# Pseudomonas aeruginosa PAO1 proteome after sub-inhibitory 6-polyaminosteroid 4f

Compound 4f is a synthetic analogue of squalamine, a cationic aminosterol that disrupts bacterial membranes, with a modified polyamine side chain. Exponential-phase Pseudomonas aeruginosa PAO1 cultures were exposed for 2 h to one quarter of the minimal inhibitory concentration of 4f, or left untreated. Whole-cell soluble proteins were then compared by label-free LC-MS/MS.

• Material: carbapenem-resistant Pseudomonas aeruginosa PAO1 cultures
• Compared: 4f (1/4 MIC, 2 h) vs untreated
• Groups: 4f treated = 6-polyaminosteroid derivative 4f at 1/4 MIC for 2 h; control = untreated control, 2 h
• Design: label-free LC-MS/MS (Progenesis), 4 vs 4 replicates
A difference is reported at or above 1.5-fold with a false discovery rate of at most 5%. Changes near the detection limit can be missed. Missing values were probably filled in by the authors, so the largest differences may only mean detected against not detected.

Of 2269 proteins compared, none was higher and 1 lower in “4f treated” than in “control”.

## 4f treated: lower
• PA5452 (phosphomannose isomerase/GDP-mannose WbpW) — 3.3x, q=0.02

WbpW (PA5452), a bifunctional phosphomannose isomerase/GDP-mannose pyrophosphorylase, falls about 3.3-fold. It supplies GDP-D-mannose for the A-band (common polysaccharide antigen) O-chain of lipopolysaccharide.